## Isoleucine--tRNA ligase (ileS) in Enterococcus faecalis

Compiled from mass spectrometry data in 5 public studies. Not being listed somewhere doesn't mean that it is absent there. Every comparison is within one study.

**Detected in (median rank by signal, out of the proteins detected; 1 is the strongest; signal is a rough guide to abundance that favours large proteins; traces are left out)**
- biofilm (Proteus mirabilis with Enterococcus faecalis) | no. 220 of 5000 (1 study)
- cultured cells | no. 130 of 1700 (3 studies, 27 to 600)

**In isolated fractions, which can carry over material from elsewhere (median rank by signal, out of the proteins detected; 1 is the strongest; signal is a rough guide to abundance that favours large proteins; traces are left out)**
- cultured cells, soluble fraction | no. 220 of 1500 (1 study)

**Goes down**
- 6 h vs 1 h after dilution into fresh BHI — Enterococcus faecalis OG1RF cultures in BHI broth — 1.6x (n=3)